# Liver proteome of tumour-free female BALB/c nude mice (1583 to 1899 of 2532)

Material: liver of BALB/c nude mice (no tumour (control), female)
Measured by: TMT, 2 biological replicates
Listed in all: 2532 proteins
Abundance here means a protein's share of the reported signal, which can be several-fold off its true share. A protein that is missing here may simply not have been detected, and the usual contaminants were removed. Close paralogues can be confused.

1583. Selenoo Protein adenylyltransferase SelO, mitochondrial | 51 ppm
1584. Erh Enhancer of rudimentary homolog | 51 ppm
1585. Coa7 Cytochrome c oxidase assembly factor 7 | 50 ppm
1586. Mrpl55 Large ribosomal subunit protein mL55 | 50 ppm
1587. Anxa11 Annexin A11 | 50 ppm
1588. Usp14 Ubiquitin carboxyl-terminal hydrolase 14 | 50 ppm
1589. Mtco1 Cytochrome c oxidase subunit 1 | 50 ppm
1590. Fmo2 Dimethylaniline monooxygenase [N-oxide-forming] 2 | 50 ppm
1591. Nckap1 Nck-associated protein 1 | 50 ppm
1592. Plaa Phospholipase A-2-activating protein | 50 ppm
1593. Sigmar1 Sigma non-opioid intracellular receptor 1 | 50 ppm
1594. Scrn2 Secernin-2 | 49 ppm
1595. Snrnp200 U5 small nuclear ribonucleoprotein 200 kDa helicase | 49 ppm
1596. Fam98a Protein FAM98A | 49 ppm
1597. Snrpd3 Small nuclear ribonucleoprotein Sm D3 | 49 ppm
1598. Abcf1 ATP-binding cassette sub-family F member 1 | 49 ppm
1599. Pdcd5 Programmed cell death protein 5 | 49 ppm
1600. Get3 ATPase GET3 | 49 ppm
1601. Blvra Biliverdin reductase A | 49 ppm
1602. Oxsr1 Serine/threonine-protein kinase OSR1 | 49 ppm
1603. Dhx15 ATP-dependent RNA helicase DHX15 | 48 ppm
1604. Sat2 Thialysine N-epsilon-acetyltransferase | 48 ppm
1605. Sfxn2 Sideroflexin-2 | 48 ppm
1606. Capn2 Calpain-2 catalytic subunit | 48 ppm
1607. Coq6 Ubiquinone biosynthesis monooxygenase COQ6, mitochondrial | 48 ppm
1608. Ppp5c Serine/threonine-protein phosphatase 5 | 48 ppm
1609. Eif6 Eukaryotic translation initiation factor 6 | 48 ppm
1610. Glrx5 Glutaredoxin-related protein 5, mitochondrial | 48 ppm
1611. Tmpo Lamina-associated polypeptide 2, isoforms alpha/zeta | 47 ppm
1612. Gnpda1 Glucosamine-6-phosphate deaminase 1 | 47 ppm
1613. Fkbp3 Peptidyl-prolyl cis-trans isomerase FKBP3 | 47 ppm
1614. Micos13 MICOS complex subunit MIC13 | 47 ppm
1615. Csnk2a1 Casein kinase II subunit alpha | 47 ppm
1616. Rbm25 RNA-binding protein 25 | 47 ppm
1617. Asah1 Acid ceramidase | 47 ppm
1618. Hsph1 Heat shock protein 105 kDa | 47 ppm
1619. Eif4a3 Eukaryotic initiation factor 4A-III | 47 ppm
1620. Cd36 Platelet glycoprotein 4 | 47 ppm
1621. Clpb Mitochondrial disaggregase | 47 ppm
1622. Mt2 Metallothionein-2 | 47 ppm
1623. Aacs Acetoacetyl-CoA synthetase | 46 ppm
1624. Tmlhe Trimethyllysine dioxygenase, mitochondrial | 46 ppm
1625. Etnk2 Ethanolamine kinase 2 | 46 ppm
1626. Pex19 Peroxisomal biogenesis factor 19 | 46 ppm
1627. Fgl1 Fibrinogen-like protein 1 | 46 ppm
1628. Psmb10 Proteasome subunit beta type-10 | 46 ppm
1629. Pacsin3 Protein kinase C and casein kinase II substrate protein 3 | 46 ppm
1630. Gns N-acetylglucosamine-6-sulfatase | 46 ppm
1631. Sarnp SAP domain-containing ribonucleoprotein | 46 ppm
1632. Coq7 NADPH-dependent 3-demethoxyubiquinone 3-hydroxylase, mitochondrial | 46 ppm
1633. Slc16a1 Monocarboxylate transporter 1 | 46 ppm
1634. Snx9 Sorting nexin-9 | 46 ppm
1635. Isg15 Ubiquitin-like protein ISG15 | 46 ppm
1636. Cnbp CCHC-type zinc finger nucleic acid binding protein | 46 ppm
1637. Ndufa3 NADH dehydrogenase [ubiquinone] 1 alpha subcomplex subunit 3 | 46 ppm
1638. Hsd17b7 3-keto-steroid reductase/17-beta-hydroxysteroid dehydrogenase 7 | 46 ppm
1639. Rpl29 Large ribosomal subunit protein eL29 | 45 ppm
1640. Rbm3 RNA-binding protein 3 | 45 ppm
1641. S100a11 Protein S100-A11 | 45 ppm
1642. Cul4a Cullin-4A | 45 ppm
1643. Cmah Cytidine monophosphate-N-acetylneuraminic acid hydroxylase | 45 ppm
1644. Nutf2 Nuclear transport factor 2 | 45 ppm
1645. Snx12 Sorting nexin-12 | 44 ppm
1646. Tmem33 Transmembrane protein 33 | 44 ppm
1647. Stard5 StAR-related lipid transfer protein 5 | 44 ppm
1648. Slc31a1 High affinity copper uptake protein 1 | 44 ppm
1649. Eps15l1 Epidermal growth factor receptor substrate 15-like 1 | 44 ppm
1650. Ifi35 Interferon-induced 35 kDa protein homolog | 44 ppm
1651. Flot2 Flotillin-2 | 44 ppm
1652. Dpp7 Dipeptidyl peptidase 2 | 43 ppm
1653. Preb Guanine nucleotide-exchange factor SEC12 | 43 ppm
1654. Macrod1 ADP-ribose glycohydrolase MACROD1 | 43 ppm
1655. Grb2 Growth factor receptor-bound protein 2 | 43 ppm
1656. Pgrmc2 Membrane-associated progesterone receptor component 2 | 43 ppm
1657. Srrm2 Serine/arginine repetitive matrix protein 2 | 43 ppm
1658. Myo6 Unconventional myosin-VI | 43 ppm
1659. Thrsp Thyroid hormone-inducible hepatic protein | 43 ppm
1660. Serpinb1a Leukocyte elastase inhibitor A | 43 ppm
1661. Ube2g1 Ubiquitin-conjugating enzyme E2 G1 | 42 ppm
1662. Ppp1r12a Protein phosphatase 1 regulatory subunit 12A | 42 ppm
1663. Gpld1 Phosphatidylinositol-glycan-specific phospholipase D | 42 ppm
1664. Pfdn6 Prefoldin subunit 6 | 42 ppm
1665. Bub3 Mitotic checkpoint protein BUB3 | 42 ppm
1666. Pitpna Phosphatidylinositol transfer protein alpha isoform | 42 ppm
1667. Eea1 Early endosome antigen 1 | 42 ppm
1668. Rps27l Small ribosomal subunit protein eS27-like | 42 ppm
1669. Mcu Calcium uniporter protein, mitochondrial | 42 ppm
1670. Gmppa Mannose-1-phosphate guanylyltransferase regulatory subunit alpha | 42 ppm
1671. Serpinb6 Serpin B6 | 42 ppm
1672. Myg1 MYG1 exonuclease | 42 ppm
1673. Gchfr GTP cyclohydrolase 1 feedback regulatory protein | 41 ppm
1674. Usp4 Ubiquitin carboxyl-terminal hydrolase 4 | 41 ppm
1675. Tm9sf4 Transmembrane 9 superfamily member 4 | 41 ppm
1676. Hexb Beta-hexosaminidase subunit beta | 41 ppm
1677. Cops5 COP9 signalosome complex subunit 5 | 41 ppm
1678. Sdf2 Stromal cell-derived factor 2 | 41 ppm
1679. Itih1 Inter-alpha-trypsin inhibitor heavy chain H1 | 41 ppm
1680. Tbcel Tubulin-specific chaperone cofactor E-like protein | 41 ppm
1681. Maip1 m-AAA protease-interacting protein 1, mitochondrial | 41 ppm
1682. Nrdc Nardilysin | 41 ppm
1683. Dpysl2 Dihydropyrimidinase-related protein 2 | 41 ppm
1684. Dhrs3 Short-chain dehydrogenase/reductase 3 | 41 ppm
1685. Cd38 ADP-ribosyl cyclase/cyclic ADP-ribose hydrolase 1 | 41 ppm
1686. Magohb Protein mago nashi homolog 2 | 41 ppm
1687. Dhrs7 Dehydrogenase/reductase SDR family member 7 | 40 ppm
1688. Gaa Lysosomal alpha-glucosidase | 40 ppm
1689. H2-L H-2 class I histocompatibility antigen, L-D alpha chain | 40 ppm
1690. Bri3bp BRI3-binding protein | 40 ppm
1691. Slc16a10 Monocarboxylate transporter 10 | 40 ppm
1692. M6pr Cation-dependent mannose-6-phosphate receptor | 40 ppm
1693. Ptcd3 Small ribosomal subunit protein mS39 | 40 ppm
1694. Hpcal1 Hippocalcin-like protein 1 | 40 ppm
1695. Acp5 Tartrate-resistant acid phosphatase type 5 | 40 ppm
1696. Dlg1 Disks large homolog 1 | 40 ppm
1697. Ddx6 Probable ATP-dependent RNA helicase DDX6 | 40 ppm
1698. Wars1 Tryptophan--tRNA ligase, cytoplasmic | 40 ppm
1699. Idnk Probable gluconokinase | 40 ppm
1700. Man2b1 Lysosomal alpha-mannosidase | 40 ppm
1701. Vps26a Vacuolar protein sorting-associated protein 26A | 39 ppm
1702. Bgn Biglycan | 39 ppm
1703. Srrt Serrate RNA effector molecule homolog | 39 ppm
1704. U2surp U2 snRNP-associated SURP motif-containing protein | 39 ppm
1705. Ube2d3 Ubiquitin-conjugating enzyme E2 D3 | 39 ppm
1706. Apoc3 Apolipoprotein C-III | 39 ppm
1707. Psme3 Proteasome activator complex subunit 3 | 39 ppm
1708. Hsd3b1 3 beta-hydroxysteroid dehydrogenase/Delta 5-->4-isomerase type 1 | 39 ppm
1709. C8a Complement component C8 alpha chain | 39 ppm
1710. Gltpd2 Glycolipid transfer protein domain-containing protein 2 | 39 ppm
1711. Ppp6c Serine/threonine-protein phosphatase 6 catalytic subunit | 39 ppm
1712. Atad1 Outer mitochondrial transmembrane helix translocase | 38 ppm
1713. Rnase4 Ribonuclease 4 | 38 ppm
1714. Lsm2 U6 snRNA-associated Sm-like protein LSm2 | 38 ppm
1715. Trappc3 Trafficking protein particle complex subunit 3 | 38 ppm
1716. Anxa3 Annexin A3 | 38 ppm
1717. Bag3 BAG family molecular chaperone regulator 3 | 38 ppm
1718. Pex16 Peroxisomal membrane protein PEX16 | 38 ppm
1719. Epn1 Epsin-1 | 38 ppm
1720. P03987 Ig gamma-3 chain C region | 38 ppm
1721. Pycr3 Pyrroline-5-carboxylate reductase 3 | 38 ppm
1722. Fuom Fucose mutarotase | 38 ppm
1723. Sfxn5 Sideroflexin-5 | 37 ppm
1724. Alpl Alkaline phosphatase, tissue-nonspecific isozyme | 37 ppm
1725. Kpna6 Importin subunit alpha-7 | 37 ppm
1726. Synj2bp Synaptojanin-2-binding protein | 37 ppm
1727. Drg1 Developmentally-regulated GTP-binding protein 1 | 37 ppm
1728. Dap3 Small ribosomal subunit protein mS29 | 37 ppm
1729. Pex5 Peroxisomal targeting signal 1 receptor | 37 ppm
1730. Ighg2a Immunoglobulin heavy constant gamma 2A | 37 ppm
1731. Coq3 Ubiquinone biosynthesis O-methyltransferase, mitochondrial | 37 ppm
1732. Stim1 Stromal interaction molecule 1 | 37 ppm
1733. Ube2m NEDD8-conjugating enzyme Ubc12 | 37 ppm
1734. Pacsin2 Protein kinase C and casein kinase substrate in neurons protein 2 | 37 ppm
1735. Timm10 Mitochondrial import inner membrane translocase subunit Tim10 | 37 ppm
1736. Prxl2b Prostamide/prostaglandin F synthase | 37 ppm
1737. Fkbp11 Peptidyl-prolyl cis-trans isomerase FKBP11 | 36 ppm
1738. Naga Alpha-N-acetylgalactosaminidase | 36 ppm
1739. Rbm14 RNA-binding protein 14 | 36 ppm
1740. Lyrm4 LYR motif-containing protein 4 | 36 ppm
1741. Sf3b1 Splicing factor 3B subunit 1 | 36 ppm
1742. Cox7b Cytochrome c oxidase subunit 7B, mitochondrial | 36 ppm
1743. Jagn1 Protein jagunal homolog 1 | 36 ppm
1744. Fdft1 Squalene synthase | 36 ppm
1745. Dcakd Dephospho-CoA kinase domain-containing protein | 36 ppm
1746. Hdac2 Histone deacetylase 2 | 36 ppm
1747. Cab39 Calcium-binding protein 39 | 36 ppm
1748. Atp6v1a V-type proton ATPase catalytic subunit A | 36 ppm
1749. Snrpg Small nuclear ribonucleoprotein G | 36 ppm
1750. Anxa1 Annexin A1 | 36 ppm
1751. Gps1 COP9 signalosome complex subunit 1 | 36 ppm
1752. Psmb9 Proteasome subunit beta type-9 | 36 ppm
1753. Slc25a23 Mitochondrial adenyl nucleotide antiporter SLC25A23 | 36 ppm
1754. Trmt112 Multifunctional methyltransferase subunit TRM112-like protein | 36 ppm
1755. Edf1 Endothelial differentiation-related factor 1 | 36 ppm
1756. Cdc37 Hsp90 co-chaperone Cdc37 | 35 ppm
1757. Ncstn Nicastrin | 35 ppm
1758. Col6a5 Collagen alpha-5(VI) chain | 35 ppm
1759. Itga2b Integrin alpha-IIb | 35 ppm
1760. Hacd2 Very-long-chain (3R)-3-hydroxyacyl-CoA dehydratase 2 | 35 ppm
1761. Des Desmin | 35 ppm
1762. Dhrs7b Dehydrogenase/reductase SDR family member 7B | 35 ppm
1763. Ldah Lipid droplet-associated hydrolase | 35 ppm
1764. S100a9 Protein S100-A9 | 35 ppm
1765. Fcgr2 Low affinity immunoglobulin gamma Fc region receptor II | 35 ppm
1766. Hexa Beta-hexosaminidase subunit alpha | 35 ppm
1767. Prmt5 Protein arginine N-methyltransferase 5 | 35 ppm
1768. Phf5a PHD finger-like domain-containing protein 5A | 35 ppm
1769. Parp3 Protein mono-ADP-ribosyltransferase PARP3 | 35 ppm
1770. Memo1 Protein MEMO1 | 35 ppm
1771. Acot4 Peroxisomal succinyl-coenzyme A thioesterase | 35 ppm
1772. Sod3 Extracellular superoxide dismutase [Cu-Zn] | 35 ppm
1773. Ak4 Adenylate kinase 4, mitochondrial | 35 ppm
1774. Pfas Phosphoribosylformylglycinamidine synthase | 35 ppm
1775. Xpot Exportin-T | 35 ppm
1776. Sec16a Protein transport protein Sec16A | 34 ppm
1777. Parp9 Protein mono-ADP-ribosyltransferase PARP9 | 34 ppm
1778. Arl8b ADP-ribosylation factor-like protein 8B | 34 ppm
1779. Eif4g2 Eukaryotic translation initiation factor 4 gamma 2 | 34 ppm
1780. Abcc3 ATP-binding cassette sub-family C member 3 | 34 ppm
1781. Tmem30a Cell cycle control protein 50A | 34 ppm
1782. Ifitm2 Interferon-induced transmembrane protein 2 | 34 ppm
1783. Apoh Beta-2-glycoprotein 1 | 34 ppm
1784. Ppp6r3 Serine/threonine-protein phosphatase 6 regulatory subunit 3 | 34 ppm
1785. Dnaja3 DnaJ homolog subfamily A member 3, mitochondrial | 34 ppm
1786. Uchl3 Ubiquitin carboxyl-terminal hydrolase isozyme L3 | 34 ppm
1787. Ttc39c Tetratricopeptide repeat protein 39C | 34 ppm
1788. Psmd9 26S proteasome non-ATPase regulatory subunit 9 | 33 ppm
1789. Lypla2 Acyl-protein thioesterase 2 | 33 ppm
1790. Oxsm 3-oxoacyl-[acyl-carrier-protein] synthase, mitochondrial | 33 ppm
1791. Bpgm Bisphosphoglycerate mutase | 33 ppm
1792. Sdc1 Syndecan-1 | 33 ppm
1793. Q8VE95 UPF0598 protein C8orf82 homolog | 33 ppm
1794. Pnpt1 Polyribonucleotide nucleotidyltransferase 1, mitochondrial | 33 ppm
1795. Naa35 N-alpha-acetyltransferase 35, NatC auxiliary subunit | 33 ppm
1796. Cd1d1 Antigen-presenting glycoprotein CD1d1 | 33 ppm
1797. Sephs1 Selenide, water dikinase 1 | 33 ppm
1798. Serping1 Plasma protease C1 inhibitor | 32 ppm
1799. D2hgdh D-2-hydroxyglutarate dehydrogenase, mitochondrial | 32 ppm
1800. Rigi Antiviral innate immune response receptor RIG-I | 32 ppm
1801. Clca3a1 Calcium-activated chloride channel regulator 3A-1 | 32 ppm
1802. Msmo1 Methylsterol monooxygenase 1 | 32 ppm
1803. Dad1 Dolichyl-diphosphooligosaccharide--protein glycosyltransferase subunit DAD1 | 32 ppm
1804. Adi1 Acireductone dioxygenase | 32 ppm
1805. Ca5a Carbonic anhydrase 5A, mitochondrial | 32 ppm
1806. Nt5c3a Cytosolic 5'-nucleotidase 3A | 31 ppm
1807. Hnrnpa1 Heterogeneous nuclear ribonucleoprotein A1 | 31 ppm
1808. Mapk14 Mitogen-activated protein kinase 14 | 31 ppm
1809. Gopc Golgi-associated PDZ and coiled-coil motif-containing protein | 31 ppm
1810. Acp6 Lysophosphatidic acid phosphatase type 6 | 31 ppm
1811. Mrps9 Small ribosomal subunit protein uS9m | 31 ppm
1812. Scarb2 Lysosome membrane protein 2 | 31 ppm
1813. Nadsyn1 Glutamine-dependent NAD(+) synthetase | 31 ppm
1814. Uba52 Ubiquitin-ribosomal protein eL40 fusion protein | 31 ppm
1815. Tmx2 Thioredoxin-related transmembrane protein 2 | 31 ppm
1816. Nsf Vesicle-fusing ATPase | 31 ppm
1817. Ptbp3 Polypyrimidine tract-binding protein 3 | 30 ppm
1818. C5 Complement C5 | 30 ppm
1819. Gart Trifunctional purine biosynthetic protein adenosine-3 | 30 ppm
1820. Lum Lumican | 30 ppm
1821. Hp1bp3 Heterochromatin protein 1-binding protein 3 | 30 ppm
1822. Btf3 Transcription factor BTF3 | 30 ppm
1823. Mmab Corrinoid adenosyltransferase MMAB | 30 ppm
1824. Csrp3 Cysteine and glycine-rich protein 3 | 30 ppm
1825. Tmem38b Trimeric intracellular cation channel type B | 30 ppm
1826. Apoo MICOS complex subunit Mic26 | 30 ppm
1827. Taok3 Serine/threonine-protein kinase TAO3 | 30 ppm
1828. Chchd2 Coiled-coil-helix-coiled-coil-helix domain-containing protein 2 | 30 ppm
1829. Eps15 Epidermal growth factor receptor substrate 15 | 30 ppm
1830. Tmem126a Transmembrane protein 126A | 30 ppm
1831. Mtss1 Protein MTSS 1 | 30 ppm
1832. Tjp2 Tight junction protein 2 | 30 ppm
1833. Inpp1 Inositol polyphosphate 1-phosphatase | 30 ppm
1834. Thumpd1 THUMP domain-containing protein 1 | 29 ppm
1835. L2hgdh L-2-hydroxyglutarate dehydrogenase, mitochondrial | 29 ppm
1836. Atp6v1c1 V-type proton ATPase subunit C 1 | 29 ppm
1837. Pitrm1 Presequence protease, mitochondrial | 29 ppm
1838. Mtnd5 NADH-ubiquinone oxidoreductase chain 5 | 29 ppm
1839. Abcd2 ATP-binding cassette sub-family D member 2 | 29 ppm
1840. Bola2 BolA-like protein 2 | 29 ppm
1841. Csnk2b Casein kinase II subunit beta | 29 ppm
1842. Rsl1d1 Ribosomal L1 domain-containing protein 1 | 29 ppm
1843. Pik3ap1 Phosphoinositide 3-kinase adapter protein 1 | 29 ppm
1844. Saa4 Serum amyloid A-4 protein | 29 ppm
1845. Sorbs1 Sorbin and SH3 domain-containing protein 1 | 29 ppm
1846. Metap1 Methionine aminopeptidase 1 | 29 ppm
1847. Rbp4 Retinol-binding protein 4 | 29 ppm
1848. Cpq Carboxypeptidase Q | 29 ppm
1849. Sult2a2 Sulfotransferase 2A2 | 29 ppm
1850. Hgs Hepatocyte growth factor-regulated tyrosine kinase substrate | 29 ppm
1851. Cacybp Calcyclin-binding protein | 29 ppm
1852. Ap1s1 AP-1 complex subunit sigma-1A | 29 ppm
1853. Endog Endonuclease G, mitochondrial | 29 ppm
1854. Larp4 La-related protein 4 | 28 ppm
1855. Safb2 Scaffold attachment factor B2 | 28 ppm
1856. Ttll12 Tubulin--tyrosine ligase-like protein 12 | 28 ppm
1857. Taco1 Translational activator of cytochrome c oxidase 1 | 28 ppm
1858. Crk Adapter molecule crk | 28 ppm
1859. Mt1 Metallothionein-1 | 28 ppm
1860. Pid1 PTB-containing, cubilin and LRP1-interacting protein | 28 ppm
1861. Puf60 Poly(U)-binding-splicing factor PUF60 | 28 ppm
1862. Mpdu1 Mannose-P-dolichol utilization defect 1 protein | 28 ppm
1863. Rbm39 RNA-binding protein 39 | 28 ppm
1864. Mpi Mannose-6-phosphate isomerase | 28 ppm
1865. Dctn1 Dynactin subunit 1 | 28 ppm
1866. Slc25a45 Solute carrier family 25 member 45 | 28 ppm
1867. Herpud1 Homocysteine-responsive endoplasmic reticulum-resident ubiquitin-like domain member 1 protein | 27 ppm
1868. Fcgrt IgG receptor FcRn large subunit p51 | 27 ppm
1869. Dnajb4 DnaJ homolog subfamily B member 4 | 27 ppm
1870. Nae1 NEDD8-activating enzyme E1 regulatory subunit | 27 ppm
1871. Nudt21 Cleavage and polyadenylation specificity factor subunit 5 | 27 ppm
1872. Dhrsx Polyprenol dehydrogenase | 27 ppm
1873. Dennd10 DENN domain-containing protein 10 | 27 ppm
1874. Mcts1 Malignant T-cell-amplified sequence 1 | 27 ppm
1875. Bnip1 Vesicle transport protein SEC20 | 27 ppm
1876. F10 Coagulation factor X | 27 ppm
1877. Bola1 BolA-like protein 1 | 27 ppm
1878. Rtn4ip1 NAD(P)H oxidoreductase RTN4IP1, mitochondrial | 27 ppm
1879. Htra2 Serine protease HTRA2, mitochondrial | 27 ppm
1880. Acot1 Acyl-coenzyme A thioesterase 1 | 27 ppm
1881. Pgp Glycerol-3-phosphate phosphatase | 27 ppm
1882. Impa1 Inositol monophosphatase 1 | 27 ppm
1883. Dynll1 Dynein light chain 1, cytoplasmic | 27 ppm
1884. Mrpl45 Large ribosomal subunit protein mL45 | 27 ppm
1885. Pgam5 Serine/threonine-protein phosphatase PGAM5, mitochondrial | 27 ppm
1886. Ist1 IST1 homolog | 27 ppm
1887. Mrpl49 Large ribosomal subunit protein mL49 | 27 ppm
1888. Cd47 Leukocyte surface antigen CD47 | 26 ppm
1889. Col1a2 Collagen alpha-2(I) chain | 26 ppm
1890. Map4 Microtubule-associated protein 4 | 26 ppm
1891. Mapre1 Microtubule-associated protein RP/EB family member 1 | 26 ppm
1892. Abcg2 Broad substrate specificity ATP-binding cassette transporter ABCG2 | 26 ppm
1893. Ndufaf4 NADH dehydrogenase [ubiquinone] 1 alpha subcomplex assembly factor 4 | 26 ppm
1894. Mrps35 Small ribosomal subunit protein mS35 | 26 ppm
1895. Nsun2 RNA cytosine C(5)-methyltransferase NSUN2 | 26 ppm
1896. Clcc1 Chloride channel CLIC-like protein 1 | 26 ppm
1897. Abcb7 Iron-sulfur clusters transporter ABCB7, mitochondrial | 26 ppm
1898. Rasip1 Ras-interacting protein 1 | 26 ppm
1899. Trim25 E3 ubiquitin/ISG15 ligase TRIM25 | 26 ppm